# PC P-16:0_18:2

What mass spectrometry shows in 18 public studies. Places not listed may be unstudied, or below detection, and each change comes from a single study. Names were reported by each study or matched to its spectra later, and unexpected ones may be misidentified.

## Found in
• blood plasma (Mus musculus) — 5 studies
• blood plasma (Homo sapiens) — 2 studies
• right ventricle (Ovis aries) — 2 studies
• blood serum (Homo sapiens) — 1 study
• subcutaneous adipose tissue (Homo sapiens) — 1 study
• visceral adipose tissue (Homo sapiens) — 1 study
• aortic valve (Homo sapiens) — 1 study
• HT-1080 cells (Homo sapiens) — 1 study
• cecal contents (Mus musculus) — 1 study
• cecal contents (Mus musculus with Clostridioides difficile) — 1 study
• heart (Mus musculus) — 1 study
• feces (Mus musculus) — 1 study
• ear skin (Mus musculus) — 1 study
• heart ventricle (Mus musculus) — 1 study

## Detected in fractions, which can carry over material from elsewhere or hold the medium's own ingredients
• skeletal muscle, mitochondria (Homo sapiens) — 1 study
• heart, mitochondria (Mus musculus) — 1 study
• kidney cortex, mitochondria (Rattus norvegicus) — 1 study

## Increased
• calcific vs mildly diseased section [tricuspid aortic valve tissue from female patients with fibro-calcific aortic valve disease]: 1.8× (n=6)
• 30 h after C. difficile challenge vs before challenge [cecal content of cefoperazone-treated adult C57BL/6 mice]: 3.8× (n=7)
• alkylglycerol diet vs standard chow, in non-transgenic mice [ventricles of 26-week-old female mice]: 1.8× (n=11)
• alkylglycerol diet vs standard chow, in dilated cardiomyopathy [ventricles of 26-week-old male mice]: 1.7× (n=8)
• alkylglycerol diet vs standard chow, in non-transgenic mice [ventricles of 26-week-old male mice]: 1.6× (n=7)

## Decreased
• db/db diabetic vs db/m control, both at daytime (ZT5) [EDTA blood plasma of 10-month-old male db/db mice vs EDTA blood plasma of 10-month-old male db/m mice]: 3.4× (n=4)
• db/db diabetic vs db/m control, both at night (ZT17) [EDTA blood plasma of 10-month-old male db/db mice vs EDTA blood plasma of 10-month-old male db/m mice]: 5× (n=3)
• Spade vs wild type at 8 weeks [ear skin of mice at 8 weeks of age]: 1.5× (n=4)
• Spade vs wild type at 10 weeks [ear skin of mice at 10 weeks of age]: 2.3× (n=3)